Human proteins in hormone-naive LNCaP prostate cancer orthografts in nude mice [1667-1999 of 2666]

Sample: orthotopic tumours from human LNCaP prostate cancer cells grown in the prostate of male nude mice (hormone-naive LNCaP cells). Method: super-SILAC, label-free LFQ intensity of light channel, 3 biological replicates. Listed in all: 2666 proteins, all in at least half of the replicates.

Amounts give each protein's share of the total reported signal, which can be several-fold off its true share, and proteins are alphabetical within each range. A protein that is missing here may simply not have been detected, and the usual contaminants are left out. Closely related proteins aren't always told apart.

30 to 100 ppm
- AARS2 (Alanine--tRNA ligase, mitochondrial)
- ABHD16A (Phosphatidylserine lipase ABHD16A)
- ACADL (Long-chain specific acyl-CoA dehydrogenase, mitochondrial)
- ACP6 (Lysophosphatidic acid phosphatase type 6)
- ACSM3 (Acyl-coenzyme A synthetase ACSM3, mitochondrial)
- ADAM9 (Disintegrin and metalloproteinase domain-containing protein 9)
- ADGRE5 (Adhesion G protein-coupled receptor E5)
- AFG2B (ATPase family gene 2 protein homolog B)
- AK6 (Adenylate kinase isoenzyme 6)
- ALDH5A1 (Succinate-semialdehyde dehydrogenase, mitochondrial)
- ANAPC7 (Anaphase-promoting complex subunit 7)
- ANKZF1 (tRNA endonuclease ANKZF1)
- AP2A2 (AP-2 complex subunit alpha-2)
- AP3D1 (AP-3 complex subunit delta-1)
- APLP2 (Amyloid beta precursor like protein 2)
- APOO (MICOS complex subunit MIC26)
- AQR (RNA helicase aquarius)
- ARCN1 (Coatomer subunit delta)
- ARFGEF1 (Brefeldin A-inhibited guanine nucleotide-exchange protein 1)
- ARFGEF2 (Brefeldin A-inhibited guanine nucleotide-exchange protein 2)
- ARL2BP (ADP-ribosylation factor-like protein 2-binding protein)
- ASCC1 (Activating signal cointegrator 1 complex subunit 1)
- ASMTL (Probable bifunctional dTTP/UTP pyrophosphatase/methyltransferase protein)
- ATP6 (ATP synthase subunit a)
- ATP6AP2 (Renin receptor)
- ATP6V1C1 (V-type proton ATPase subunit C 1)
- ATP6V1G1 (V-type proton ATPase subunit G 1)
- ATPAF1 (ATP synthase mitochondrial F1 complex assembly factor 1)
- ATPAF2 (ATP synthase mitochondrial F1 complex assembly factor 2)
- ATXN2 (Ataxin-2)
- AVEN (Cell death regulator Aven)
- B2R5J1 (cDNA, FLJ92494, highly similar to Homo sapiens GABA(A) receptor-associated protein (GABARAP), mRNA)
- B4DGR9 (Creatine kinase U-type, mitochondrial)
- BAIAP2L1 (BAR/IMD domain-containing adapter protein 2-like 1)
- BIN1 (Myc box-dependent-interacting protein 1)
- BIRC6 (Dual E2 ubiquitin-conjugating enzyme/E3 ubiquitin-protein ligase BIRC6)
- BNIP1 (Vesicle transport protein SEC20)
- C1orf210 (Type III endosome membrane protein TEMP)
- CAPZA2 (F-actin-capping protein subunit alpha-2)
- CASC3 (Protein CASC3)
- CASP8 (Caspase-8)
- CD59 (CD59 glycoprotein)
- CDC42EP4 (Cdc42 effector protein 4)
- CDK11A (Cyclin-dependent kinase 11A)
- CDKN2AIP (CDKN2A-interacting protein)
- CGGBP1 (CGG triplet repeat-binding protein 1)
- CIAO1 (Probable cytosolic iron-sulfur protein assembly protein CIAO1)
- CIP2A (Protein CIP2A)
- CLASP1 (CLIP-associating protein 1)
- CLCC1 (Chloride channel CLIC-like protein 1)
- CLPP (ATP-dependent Clp protease proteolytic subunit, mitochondrial)
- CMSS1 (Protein CMSS1)
- COIL (Coilin)
- COMMD10 (COMM domain-containing protein 10)
- COMMD3 (COMM domain-containing protein 3)
- COMMD9 (COMM domain-containing protein 9)
- COPG2 (Coatomer subunit gamma-2)
- COQ7 (NADPH-dependent 3-demethoxyubiquinone 3-hydroxylase, mitochondrial)
- COQ9 (Ubiquinone biosynthesis protein COQ9, mitochondrial)
- CPSF1 (Cleavage and polyadenylation specificity factor subunit 1)
- CRADD (Death domain-containing protein CRADD)
- CRNKL1 (Crooked neck-like protein 1)
- CROT (Peroxisomal carnitine O-octanoyltransferase)
- CRYZL1 (Quinone oxidoreductase-like protein 1)
- CSNK2A2 (Casein kinase II subunit alpha')
- CTDP1 (RNA polymerase II subunit A C-terminal domain phosphatase)
- DBI (Acyl-CoA-binding protein)
- DCUN1D1 (DCN1-like protein 1)
- DDX27 (Probable ATP-dependent RNA helicase DDX27)
- DDX51 (ATP-dependent RNA helicase DDX51)
- DDX55 (ATP-dependent RNA helicase DDX55)
- DERPC (Decreased expression in renal and prostate cancer protein)
- DFFA (DNA fragmentation factor subunit alpha)
- DGLUCY (D-glutamate cyclase, mitochondrial)
- DHRS13 (Dehydrogenase/reductase SDR family member 13)
- DHX16 (Pre-mRNA-splicing factor ATP-dependent RNA helicase DHX16)
- DIP2B (Disco-interacting protein 2 homolog B)
- DLG1 (Disks large homolog 1)
- DNAJC9 (DnaJ homolog subfamily C member 9)
- DSN1 (Kinetochore-associated protein DSN1 homolog)
- DUS3L (tRNA-dihydrouridine(47) synthase [NAD(P)(+)]-like)
- DUSP12 (Dual specificity protein phosphatase 12)
- ECHDC3 (Enoyl-CoA hydratase domain-containing protein 3, mitochondrial)
- ECSIT (Evolutionarily conserved signaling intermediate in Toll pathway, mitochondrial)
- EEFSEC (Selenocysteine-specific elongation factor)
- EHD4 (EH domain-containing protein 4)
- EIF2AK4 (eIF-2-alpha kinase GCN2)
- EIF2B3 (Translation initiation factor eIF2B subunit gamma)
- EIF2D (Eukaryotic translation initiation factor 2D)
- EIF3F (Eukaryotic translation initiation factor 3 subunit F)
- EIF3K (Eukaryotic translation initiation factor 3 subunit K)
- EIF4G2 (Eukaryotic translation initiation factor 4 gamma 2)
- ELMO3 (Engulfment and cell motility protein 3)
- ENOSF1 (Mitochondrial enolase superfamily member 1)
- EPS15L1 (Epidermal growth factor receptor substrate 15-like 1)
- ERLEC1 (Endoplasmic reticulum lectin 1)
- ERMP1 (Endoplasmic reticulum metallopeptidase 1)
- EXOC5 (Exocyst complex component 5)
- EXOSC5 (Exosome complex component RRP46)
- FADD (FAS-associated death domain protein)
- FAF1 (FAS-associated factor 1)
- FAM114A1 (Protein NOXP20)
- FAM98A (Protein FAM98A)
- FASTKD2 (FAST kinase domain-containing protein 2, mitochondrial)
- FASTKD5 (FAST kinase domain-containing protein 5, mitochondrial)
- FDX1 (Adrenodoxin, mitochondrial)
- FHIP2A (FHF complex subunit HOOK interacting protein 2A)
- FLYWCH2 (FLYWCH family member 2)
- FMC1 (Protein FMC1 homolog)
- FN3K (Fructosamine-3-kinase)
- FXR2 (RNA-binding protein FXR2)
- GALNT2 (Polypeptide N-acetylgalactosaminyltransferase 2)
- GCS1 (Mannosyl-oligosaccharide glucosidase)
- GHDC (GH3 domain-containing protein)
- GIGYF2 (GRB10-interacting GYF protein 2)
- GMPS (GMP synthase [glutamine-hydrolyzing])
- GNB2L1
- GTF2F1 (General transcription factor IIF subunit 1)
- GTF3C2 (General transcription factor 3C polypeptide 2)
- GTF3C4 (General transcription factor 3C polypeptide 4)
- GYG1 (Glycogenin-1)
- HACL1 (2-hydroxyacyl-CoA lyase 1)
- HDGFL2 (Hepatoma-derived growth factor-related protein 2)
- HEATR5B (HEAT repeat-containing protein 5B)
- HEBP1 (Heme-binding protein 1)
- HGH1 (Protein HGH1 homolog)
- HIP1R (Huntingtin-interacting protein 1-related protein)
- HLCS (Biotin--protein ligase)
- HNRNPLL (Heterogeneous nuclear ribonucleoprotein L-like)
- HPF1 (Histone PARylation factor 1)
- HSD17B8 ((3R)-3-hydroxyacyl-CoA dehydrogenase)
- HSPA13 (Heat shock 70 kDa protein 13)
- HTATSF1 (17S U2 SnRNP complex component HTATSF1)
- IFT74 (Intraflagellar transport protein 74 homolog)
- IGBP1 (Immunoglobulin-binding protein 1)
- IGFBP2 (Insulin-like growth factor-binding protein 2)
- IMPACT (Protein IMPACT)
- INTS3 (Integrator complex subunit 3)
- IPO11 (Importin-11)
- IRF2BP1 (Interferon regulatory factor 2-binding protein 1)
- IRF3 (Interferon regulatory factor 3)
- ITPA (Inosine triphosphate pyrophosphatase)
- LAMTOR3 (Ragulator complex protein LAMTOR3)
- LAMTOR5 (Ragulator complex protein LAMTOR5)
- LIMD1 (LIM domain-containing protein 1)
- LNPK (Endoplasmic reticulum junction formation protein lunapark)
- LZIC (Protein LZIC)
- MACROD1 (ADP-ribose glycohydrolase MACROD1)
- MAGT1 (Dolichyl-diphosphooligosaccharide--protein glycosyltransferase subunit MAGT1)
- MANBA (Beta-mannosidase)
- MAT2B (Methionine adenosyltransferase 2 subunit beta)
- MB (Myoglobin)
- MBD3 (Methyl-CpG-binding domain protein 3)
- MDN1 (Midasin)
- MECP2 (Methyl-CpG-binding protein 2)
- MFN2 (Mitofusin-2)
- MLPH (Melanophilin)
- MLYCD (Malonyl-CoA decarboxylase, mitochondrial)
- MPHOSPH10 (U3 small nucleolar ribonucleoprotein protein MPP10)
- MPHOSPH8 (M-phase phosphoprotein 8)
- MPZL1 (Myelin protein zero-like protein 1)
- MRM3 (rRNA methyltransferase 3, mitochondrial)
- MRPL20 (Large ribosomal subunit protein bL20m)
- MRPS21 (Small ribosomal subunit protein bS21m)
- MRPS35 (Small ribosomal subunit protein mS35)
- MTIF3 (Translation initiation factor IF-3, mitochondrial)
- MTREX (Exosome RNA helicase MTR4)
- MYD88 (Myeloid differentiation primary response protein MyD88)
- MYO18A (Unconventional myosin-XVIIIa)
- MYO1D (Unconventional myosin-Id)
- NAA10 (N-alpha-acetyltransferase 10)
- NDRG2 (Protein NDRG2)
- NDUFA3 (NADH dehydrogenase [ubiquinone] 1 alpha subcomplex subunit 3)
- NDUFAF4 (NADH dehydrogenase [ubiquinone] 1 alpha subcomplex assembly factor 4)
- NDUFAF5 (Arginine-hydroxylase NDUFAF5, mitochondrial)
- NDUFB5 (NADH dehydrogenase [ubiquinone] 1 beta subcomplex subunit 5, mitochondrial)
- NECAP1 (Adaptin ear-binding coat-associated protein 1)
- NECTIN2 (Nectin-2)
- NEK7 (Serine/threonine-protein kinase Nek7)
- NELFB (Negative elongation factor B)
- NFKB2 (Nuclear factor NF-kappa-B p100 subunit)
- NFS1 (Cysteine desulfurase)
- NHERF2 (Na(+)/H(+) exchange regulatory cofactor NHE-RF2)
- NHSL3 (NHS-like protein 3)
- NISCH (Nischarin)
- NIT1 (Deaminated glutathione amidase)
- NMNAT1 (Nicotinamide/nicotinic acid mononucleotide adenylyltransferase 1)
- NMT1 (Glycylpeptide N-tetradecanoyltransferase 1)
- NOB1 (RNA-binding protein NOB1)
- NOL9 (Polynucleotide 5'-hydroxyl-kinase NOL9)
- NOSIP (Nitric oxide synthase-interacting protein)
- NPLOC4 (Nuclear protein localization protein 4 homolog)
- NSL1 (Kinetochore-associated protein NSL1 homolog)
- NSMCE1 (Non-structural maintenance of chromosomes element 1 homolog)
- NSUN6 (tRNA (cytosine(72)-C(5))-methyltransferase NSUN6)
- NUFIP2 (FMR1-interacting protein NUFIP2)
- OCIAD1 (OCIA domain-containing protein 1)
- OCLN (Occludin)
- ORC3 (Origin recognition complex subunit 3)
- OTUD6B (Deubiquitinase OTUD6B)
- OTULIN (Ubiquitin thioesterase otulin)
- OXSR1 (Serine/threonine-protein kinase OSR1)
- PAAF1 (Proteasomal ATPase-associated factor 1)
- PALS1 (Protein PALS1)
- PBDC1 (Protein PBDC1)
- PBRM1 (Protein polybromo-1)
- PCM1 (Pericentriolar material 1 protein)
- PCNP (PEST proteolytic signal-containing nuclear protein)
- PCYOX1 (Prenylcysteine oxidase 1)
- PECR (Peroxisomal trans-2-enoyl-CoA reductase)
- PEX11B (Peroxisomal membrane protein 11B)
- PGRMC1 (Membrane-associated progesterone receptor component 1)
- PHAX (Phosphorylated adapter RNA export protein)
- PHKB (Phosphorylase b kinase regulatory subunit beta)
- PHYH (Phytanoyl-CoA dioxygenase, peroxisomal)
- PIGW (Glucosaminyl-phosphatidylinositol-acyltransferase PIGW)
- PIH1D1 (PIH1 domain-containing protein 1)
- PLCB3 (1-phosphatidylinositol 4,5-bisphosphate phosphodiesterase beta-3)
- PLGRKT (Plasminogen receptor (KT))
- PM20D2 (Xaa-Arg dipeptidase)
- PMM2 (Phosphomannomutase 2)
- PODXL (Podocalyxin)
- POLD2 (DNA polymerase delta subunit 2)
- POLR1E (DNA-directed RNA polymerase I subunit RPA49)
- POMK (Protein O-mannose kinase)
- POP1 (Ribonucleases P/MRP protein subunit POP1)
- PPCDC (Phosphopantothenoylcysteine decarboxylase)
- PPFIBP2 (Liprin-beta-2)
- PPM1A (Protein phosphatase 1A)
- PPM1B (Protein phosphatase 1B)
- PPP1R21 (Protein phosphatase 1 regulatory subunit 21)
- PPP4R1 (Serine/threonine-protein phosphatase 4 regulatory subunit 1)
- PPP6R1 (Serine/threonine-protein phosphatase 6 regulatory subunit 1)
- PRKRA (Interferon-inducible double-stranded RNA-dependent protein kinase activator A)
- PSME4 (Proteasome activator complex subunit 4)
- PSMF1 (Proteasome inhibitor PI31 subunit)
- PTCD1 (Pentatricopeptide repeat-containing protein 1, mitochondrial)
- PTK2B (Protein-tyrosine kinase 2-beta)
- PUS1 (Pseudouridylate synthase 1 homolog)
- PVR (Poliovirus receptor)
- RAB20 (Ras-related protein Rab-20)
- RAB8A (Ras-related protein Rab-8A)
- RACGAP1 (Rac GTPase-activating protein 1)
- RAD23A (UV excision repair protein RAD23 homolog A)
- RALBP1 (RalA-binding protein 1)
- RBM27 (RNA-binding protein 27)
- RBMXL1 (RNA binding motif protein, X-linked-like-1)
- REEP5 (Receptor expression-enhancing protein 5)
- RELA (Transcription factor p65)
- RETREG3 (Reticulophagy regulator 3)
- RFT1 (Man(5)GlcNAc(2)-PP-dolichol translocation protein RFT1)
- RLIG1 (RNA ligase 1)
- RNASEH2A (Ribonuclease H2 subunit A)
- RNASEH2B (Ribonuclease H2 subunit B)
- RNF114 (E3 ubiquitin-protein ligase RNF114)
- RPP38 (Ribonuclease P protein subunit p38)
- RPP40 (Ribonuclease P protein subunit p40)
- RRP7A (Ribosomal RNA-processing protein 7 homolog A)
- RTN1 (Reticulon-1)
- S100A13 (Protein S100-A13)
- S100P (Protein S100-P)
- SAAL1 (Protein SAAL1)
- SART3 (Spliceosome associated factor 3, U4/U6 recycling protein)
- SCML2 (Sex comb on midleg-like protein 2)
- SETD7 (Histone-lysine N-methyltransferase SETD7)
- SF3A3 (Splicing factor 3A subunit 3)
- SIGIRR (Single Ig IL-1-related receptor)
- SIN3A (Paired amphipathic helix protein Sin3a)
- SIRT5 (NAD-dependent protein deacylase sirtuin-5, mitochondrial)
- SKIC2 (Superkiller complex protein 2)
- SLC25A20 (Mitochondrial carnitine/acylcarnitine carrier protein)
- SLC30A9 (Proton-coupled zinc antiporter SLC30A9, mitochondrial)
- SLC33A1 (Acetyl-coenzyme A transporter 1)
- SLC9A1 (Sodium/hydrogen exchanger 1)
- SLX9 (Ribosome biogenesis protein SLX9 homolog)
- SMARCA5 (SWI/SNF-related matrix-associated actin-dependent regulator of chromatin subfamily A member 5)
- SMARCC1 (SWI/SNF complex subunit SMARCC1)
- SMPDL3A (Cyclic GMP-AMP phosphodiesterase SMPDL3A)
- SNX27 (Sorting nexin-27)
- SPINT2 (Kunitz-type protease inhibitor 2)
- SPRYD4 (SPRY domain-containing protein 4)
- SQSTM1 (Sequestosome-1)
- SRFBP1 (Serum response factor-binding protein 1)
- SRP19 (Signal recognition particle 19 kDa protein)
- SSH3 (Protein phosphatase Slingshot homolog 3)
- ST3GAL1 (CMP-N-acetylneuraminate-beta-galactosamide-alpha-2,3-sialyltransferase 1)
- STAMBP (STAM-binding protein)
- STBD1 (Starch-binding domain-containing protein 1)
- SUGT1 (Protein SGT1 homolog)
- SUOX (Sulfite oxidase, mitochondrial)
- SURF2 (Surfeit locus protein 2)
- TAMM41 (Phosphatidate cytidylyltransferase, mitochondrial)
- TATDN1 (Deoxyribonuclease TATDN1)
- TBC1D4 (TBC1 domain family member 4)
- TBK1 (Serine/threonine-protein kinase TBK1)
- TDRKH (Tudor and KH domain-containing protein)
- TERF2IP (Telomeric repeat-binding factor 2-interacting protein 1)
- TFB1M (Dimethyladenosine transferase 1, mitochondrial)
- THTPA (Thiamine-triphosphatase)
- TIMM13 (Mitochondrial import inner membrane translocase subunit Tim13)
- TIMMDC1 (Complex I assembly factor TIMMDC1, mitochondrial)
- TM9SF2 (Transmembrane 9 superfamily member 2)
- TM9SF3 (Transmembrane 9 superfamily member 3)
- TMEM192 (Transmembrane protein 192)
- TMEM201 (Transmembrane protein 201)
- TMEM41B (Transmembrane protein 41B)
- TMX4 (Thioredoxin-related transmembrane protein 4)
- TNFRSF10B (Tumor necrosis factor receptor superfamily member 10B)
- TNPO1 (Transportin-1)
- TOMM7 (Mitochondrial import receptor subunit TOM7 homolog)
- TOX4 (TOX high mobility group box family member 4)
- TPD52L2 (Tumor protein D54)
- TRIM24 (Transcription intermediary factor 1-alpha)
- TRMT6 (tRNA (adenine(58)-N(1))-methyltransferase non-catalytic subunit TRM6)
- TSTD1 (Thiosulfate:glutathione sulfurtransferase)
- TTC19 (Tetratricopeptide repeat protein 19, mitochondrial)
- TTC4 (Tetratricopeptide repeat protein 4)
- TTI1 (TELO2-interacting protein 1 homolog)
- TXNRD1 (Thioredoxin reductase 1, cytoplasmic)
- UACA (Uveal autoantigen with coiled-coil domains and ankyrin repeats)
- UBE2O ((E3-independent) E2 ubiquitin-conjugating enzyme)
- UBQLN2 (Ubiquilin-2)
- UBXN1 (UBX domain-containing protein 1)
- UQCRB (Cytochrome b-c1 complex subunit 7)
- USP19 (Ubiquitin carboxyl-terminal hydrolase 19)
- USP39 (Ubiquitin carboxyl-terminal hydrolase 39)
- UTP25 (U3 small nucleolar RNA-associated protein 25 homolog)
- VARS2 (Valine--tRNA ligase, mitochondrial)
- VAV2 (Guanine nucleotide exchange factor VAV2)
- XYLB (Xylulose kinase)
- ZC3HC1 (Zinc finger C3HC-type protein 1)
- ZCCHC8 (Zinc finger CCHC domain-containing protein 8)
- ZFPL1 (Zinc finger protein-like 1)